## LOC100781297 – Aldo_ket_red domain-containing protein, Glycine max

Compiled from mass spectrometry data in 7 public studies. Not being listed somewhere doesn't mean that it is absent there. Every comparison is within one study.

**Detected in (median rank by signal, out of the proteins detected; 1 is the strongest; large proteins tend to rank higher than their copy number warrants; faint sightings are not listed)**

* root | no. 360 of 5500 (1 study)
* alternative protein food | no. 440 of 4300 (1 study)
* radicle | no. 410 of 3100 (1 study)
* leaf (Glycine max with Tetranychus urticae) | no. 260 of 840 (1 study)
* leaf | no. 530 of 1900 (3 studies, 270 to 610)
* seed | no. 770 of 3500 (1 study)